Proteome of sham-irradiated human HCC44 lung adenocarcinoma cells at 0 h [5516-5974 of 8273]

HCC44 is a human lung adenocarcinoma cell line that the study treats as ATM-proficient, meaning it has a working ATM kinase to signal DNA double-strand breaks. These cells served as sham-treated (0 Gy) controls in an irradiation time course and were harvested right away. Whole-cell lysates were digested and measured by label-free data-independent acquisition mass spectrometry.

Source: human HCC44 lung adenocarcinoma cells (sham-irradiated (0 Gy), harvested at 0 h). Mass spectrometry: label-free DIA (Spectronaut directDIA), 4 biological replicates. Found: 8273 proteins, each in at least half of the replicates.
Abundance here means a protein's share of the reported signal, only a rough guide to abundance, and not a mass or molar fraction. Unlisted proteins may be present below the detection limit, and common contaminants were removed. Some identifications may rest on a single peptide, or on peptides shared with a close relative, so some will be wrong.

rank	gene	amount (ppm)
5516	APBB2	8.2
5517	COA4	8.2
5518	RREB1	8.2
5519	ZNF318	8.2
5520	SMPD1	8.2
5521	FAM83G	8.2
5522	BLMH	8.2
5523	ASXL2	8.2
5524	NT5DC1	8.2
5525	RBMXL1	8.2
5526	ELK1	8.2
5527	MFSD14B	8.2
5528	CASP8	8.2
5529	COL4A1	8.2
5530	SAC3D1	8.2
5531	SUN2	8.2
5532	BBLN	8.2
5533	OSBPL5	8.2
5534	THUMPD3	8.2
5535	PRKD2	8.2
5536	GRB10	8.1
5537	GPR180	8.1
5538	NUDCD2	8.1
5539	DTNBP1	8.1
5540	PPP6R3	8.1
5541	EIF1AD	8.1
5542	STARD7	8.1
5543	CLOCK	8.1
5544	SERINC3	8.1
5545	STAMBP	8.1
5546	B4GALT5	8.1
5547	RPUSD2	8.1
5548	A0A6Q8PF18	8.1
5549	CMIP	8.1
5550	PDXK	8.1
5551	HMG20B	8.1
5552	IFIT5	8.1
5553	PDE8A	8.1
5554	TRIM13	8.1
5555	FAM91A1	8.1
5556	FBN1	8.1
5557	PITPNM2	8.1
5558	ADAM12	8.1
5559	CNOT7	8.1
5560	DOLK	8.1
5561	DGLUCY	8.1
5562	KCTD14	8.1
5563	DNMBP	8
5564	CEBPB	8
5565	EFNB2	8
5566	ASS1	8
5567	WDR44	8
5568	TSNAX	8
5569	UBE3A	8
5570	NGRN	8
5571	ZMYM4	8
5572	NDE1	8
5573	VMA22	8
5574	ALS2CL	8
5575	SLC27A3	8
5576	PHF3	8
5577	SLC2A8	8
5578	PCYT2	8
5579	NPTX1	8
5580	POLR3A	8
5581	DDI2	8
5582	JMJD6	7.9
5583	DCBLD1	7.9
5584	TRMT2A	7.9
5585	ZNF316	7.9
5586	JUN	7.9
5587	TTC19	7.9
5588	ASNS	7.9
5589	METTL2B	7.9
5590	DHX35	7.9
5591	DDX59	7.9
5592	MAN2B2	7.9
5593	GNG10	7.9
5594	DNAAF5	7.9
5595	PDXP	7.9
5596	ATG13	7.9
5597	CTBS	7.9
5598	HAUS8	7.9
5599	SPP2	7.9
5600	RBSN	7.9
5601	CPSF4	7.9
5602	C15orf40	7.8
5603	NAGPA	7.8
5604	CKMT1A	7.8
5605	DHX33	7.8
5606	TARBP2	7.8
5607	TRAPPC12	7.8
5608	OSGEPL1	7.8
5609	FBLN1	7.8
5610	DTX2	7.8
5611	MICALL2	7.8
5612	RUFY2	7.8
5613	OSBPL2	7.8
5614	CETN2	7.8
5615	LYSMD3	7.8
5616	GIT1	7.8
5617	PIP5K1C	7.8
5618	DCTN6	7.8
5619	PRPF38A	7.8
5620	EPS8	7.8
5621	MIEN1	7.8
5622	GCNT2	7.8
5623	STK3	7.7
5624	NAGK	7.7
5625	RABGEF1	7.7
5626	CCNT1	7.7
5627	ZCCHC3	7.7
5628	GAL	7.7
5629	REPIN1	7.7
5630	PODXL2	7.7
5631	ATXN1L	7.7
5632	CDR2L	7.7
5633	ABI1	7.7
5634	EXT1	7.7
5635	ATG7	7.7
5636	BCL3	7.7
5637	FAM107B	7.7
5638	DROSHA	7.7
5639	CASP4	7.7
5640	DENND6A	7.7
5641	TRAF2	7.7
5642	PIAS2	7.7
5643	SGO2	7.7
5644	UBR5	7.7
5645	TBC1D24	7.6
5646	ARL15	7.6
5647	SIDT2	7.6
5648	NACC2	7.6
5649	WNT5A	7.6
5650	TOP6BL	7.6
5651	TRAF7	7.6
5652	SQLE	7.6
5653	HEATR3	7.6
5654	PDSS2	7.6
5655	POLR3G	7.6
5656	UBR7	7.6
5657	THEM4	7.6
5658	F9	7.6
5659	KAT14	7.6
5660	TOMM6	7.6
5661	PEX12	7.6
5662	MAP4K3	7.6
5663	TLCD1	7.6
5664	FN3KRP	7.6
5665	ENTPD5	7.5
5666	ENOPH1	7.5
5667	TPST2	7.5
5668	SETX	7.5
5669	ZC3H8	7.5
5670	USP16	7.5
5671	CDA	7.5
5672	HAUS2	7.5
5673	PCBD1	7.5
5674	LIMK1	7.5
5675	RLIM	7.5
5676	PTPN6	7.5
5677	IL11	7.5
5678	HSPA12A	7.5
5679	RPF1	7.5
5680	UNC119	7.5
5681	MED8	7.5
5682	CZIB	7.5
5683	D2HGDH	7.5
5684	B4E1Z4	7.5
5685	PEX5	7.5
5686	FOXJ3	7.5
5687	UQCR11	7.5
5688	NCF2	7.5
5689	RPP30	7.5
5690	LATS1	7.5
5691	COL13A1	7.5
5692	TRAF3	7.5
5693	OSBPL1A	7.5
5694	USP33	7.5
5695	DNAJC30	7.4
5696	HPF1	7.4
5697	TSKU	7.4
5698	ABT1	7.4
5699	NCOA3	7.4
5700	CLDND1	7.4
5701	TAF8	7.4
5702	NR2F6	7.4
5703	FAM83D	7.4
5704	POLR2H	7.4
5705	DYNC2H1	7.4
5706	EPS15	7.4
5707	ZDHHC9	7.4
5708	PLEKHO2	7.4
5709	NCKIPSD	7.4
5710	HERPUD2	7.4
5711	PLD2	7.4
5712	MAD2L2	7.4
5713	TENT2	7.4
5714	TSHZ3	7.4
5715	XRCC3	7.4
5716	CEP290	7.4
5717	CIR1	7.4
5718	ARL2BP	7.4
5719	ASMTL	7.4
5720	TUT7	7.4
5721	RXYLT1	7.4
5722	TMEM205	7.3
5723	SMARCAD1	7.3
5724	RBM12B	7.3
5725	CCDC25	7.3
5726	DHRS13	7.3
5727	CDCA8	7.3
5728	TXNDC16	7.3
5729	FZD6	7.3
5730	LAPTM5	7.3
5731	PEMT	7.3
5732	TGFA	7.3
5733	SLCO2A1	7.3
5734	LIX1L	7.3
5735	LEPROTL1	7.3
5736	KCTD20	7.3
5737	CTDP1	7.3
5738	ARPIN	7.3
5739	DDX31	7.3
5740	IGSF8	7.3
5741	NHSL3	7.3
5742	NOL6	7.3
5743	PPDPF	7.3
5744	MED13	7.3
5745	JAG2	7.3
5746	PPP2R1B	7.3
5747	RAD54B	7.3
5748	CNOT6	7.3
5749	SLC25A51	7.3
5750	IGF1	7.3
5751	OVCA2	7.3
5752	TCF7L2	7.2
5753	MYLK	7.2
5754	BOK	7.2
5755	NR2C1	7.2
5756	TMBIM1	7.2
5757	ASH1L	7.2
5758	CACHD1	7.2
5759	NISCH	7.2
5760	MED6	7.2
5761	TTC7B	7.2
5762	MAP3K3	7.2
5763	MLPH	7.2
5764	MFSD3	7.2
5765	MTAP	7.2
5766	THBS3	7.2
5767	RABGGTA	7.2
5768	PPT2	7.2
5769	ENTR1	7.2
5770	RBM19	7.2
5771	HSPA2	7.2
5772	CARHSP1	7.2
5773	URI1	7.2
5774	PRKRIP1	7.2
5775	MTHFS	7.2
5776	ELP2	7.2
5777	FIZ1	7.2
5778	WDFY2	7.2
5779	CDK6	7.2
5780	SIX1	7.2
5781	NRBP1	7.1
5782	NSMCE4A	7.1
5783	TRIM3	7.1
5784	DDX11	7.1
5785	AP1G2	7.1
5786	PITPNM1	7.1
5787	POLD3	7.1
5788	TMEM222	7.1
5789	PRKCI	7.1
5790	GPN3	7.1
5791	NHLRC2	7.1
5792	ARL13B	7.1
5793	ZFYVE16	7.1
5794	NOL4L	7.1
5795	TMEM248	7.1
5796	GPATCH1	7.1
5797	SREBF1	7.1
5798	PCBP4	7.1
5799	ZNF566	7.1
5800	APPL1	7.1
5801	DDA1	7.1
5802	FAM133B	7.1
5803	ZFAND6	7.1
5804	KDM1B	7.1
5805	GRK2	7.1
5806	LDLRAP1	7.1
5807	HAT1	7
5808	USP11	7
5809	ARHGEF12	7
5810	PKD2	7
5811	KIAA1143	7
5812	ABHD14A-ACY1	7
5813	TMEM39A	7
5814	GEN1	7
5815	NFRKB	7
5816	GLIPR2	7
5817	DESI1	7
5818	NEFM	7
5819	BRCA1	7
5820	GZF1	7
5821	ARMC6	7
5822	SLC19A2	7
5823	ATG14	7
5824	PHAX	7
5825	CEP85	7
5826	SLC29A3	7
5827	PSMB10	7
5828	TAX1BP1	7
5829	CEP20	7
5830	IDS	7
5831	CYTH1	7
5832	PCM1	7
5833	C6orf89	7
5834	RFXAP	6.9
5835	DHPS	6.9
5836	TUBGCP6	6.9
5837	KIF20B	6.9
5838	ATG5	6.9
5839	NAF1	6.9
5840	HFE	6.9
5841	MTMR1	6.9
5842	ZNRF1	6.9
5843	UEVLD	6.9
5844	KDELR1	6.9
5845	TOMM40L	6.9
5846	SIAE	6.9
5847	ZBTB21	6.9
5848	ADIPOR1	6.9
5849	SFXN5	6.9
5850	C2CD2L	6.9
5851	ASRGL1	6.9
5852	RNF220	6.9
5853	CDT1	6.9
5854	RRP7A	6.9
5855	ARG2	6.9
5856	PYCR3	6.9
5857	TBCC	6.9
5858	POMP	6.9
5859	PDCD2	6.9
5860	PIP4P2	6.9
5861	BAZ2A	6.9
5862	IRAK1	6.9
5863	RFLNB	6.8
5864	GORASP1	6.8
5865	FTO	6.8
5866	DTX3L	6.8
5867	F8A1	6.8
5868	SUPT7L	6.8
5869	TNIK	6.8
5870	NUB1	6.8
5871	SLC9A7	6.8
5872	CCDC85C	6.8
5873	DHX34	6.8
5874	C1orf43	6.8
5875	PHF8	6.8
5876	SRF	6.8
5877	CEP135	6.8
5878	CHM	6.8
5879	GARIN5B	6.8
5880	CXXC5	6.8
5881	METTL1	6.8
5882	BMP2K	6.8
5883	POMT1	6.8
5884	TRAPPC13	6.8
5885	FAM83B	6.8
5886	ADAP1	6.8
5887	TACC3	6.8
5888	NAV1	6.7
5889	LMO7	6.7
5890	HKDC1	6.7
5891	TPRKB	6.7
5892	CEP76	6.7
5893	ZFYVE26	6.7
5894	PMVK	6.7
5895	NDUFAF6	6.7
5896	MFAP1	6.7
5897	LYSMD2	6.7
5898	CRISPLD2	6.7
5899	KIF18A	6.7
5900	NEPRO	6.7
5901	RRN3	6.7
5902	GRIPAP1	6.7
5903	CHURC1-FNTB	6.6
5904	ACYP2	6.6
5905	STK38L	6.6
5906	ADGRL2	6.6
5907	SOWAHC	6.6
5908	SLC22A4	6.6
5909	RSAD1	6.6
5910	CNST	6.6
5911	SLC25A21	6.6
5912	PEX10	6.6
5913	GBP3	6.6
5914	DGCR8	6.6
5915	SLC66A2	6.6
5916	E2F3	6.6
5917	COX18	6.6
5918	LAMB2	6.6
5919	KCNAB1	6.6
5920	CKAP2L	6.6
5921	MED7	6.6
5922	UQCC6	6.6
5923	RAB30	6.6
5924	GINS3	6.6
5925	GID8	6.6
5926	MYD88	6.6
5927	DSCC1	6.6
5928	NGDN	6.6
5929	NLRX1	6.6
5930	ACBD6	6.6
5931	NEGR1	6.6
5932	ADCY9	6.6
5933	AGO3	6.6
5934	MAOA	6.6
5935	TVP23C/TVP23B	6.6
5936	APOBEC3B	6.6
5937	AFTPH	6.6
5938	TMEM59	6.6
5939	PSPH	6.6
5940	HHIPL2	6.6
5941	BIN1	6.6
5942	RSRC1	6.6
5943	METTL2A	6.5
5944	PROSER1	6.5
5945	DHRSX	6.5
5946	EIF2B5	6.5
5947	NAXD	6.5
5948	TNRC18	6.5
5949	CHUK	6.5
5950	KIF3A	6.5
5951	CBLB	6.5
5952	ERCC6L	6.5
5953	MRPL52	6.5
5954	NXN	6.5
5955	IPO11	6.5
5956	PHRF1	6.5
5957	PPP4R3B	6.5
5958	TBC1D4	6.5
5959	SMAD3	6.5
5960	DLG5	6.5
5961	TSR2	6.5
5962	CD40	6.5
5963	ICE2	6.5
5964	ELMO1	6.5
5965	HEATR5B	6.5
5966	CIAO1	6.5
5967	DSN1	6.5
5968	DEF6	6.5
5969	TOR2A	6.4
5970	SENP1	6.4
5971	CENPV	6.4
5972	CASP2	6.4
5973	CDC26	6.4
5974	PCIF1	6.4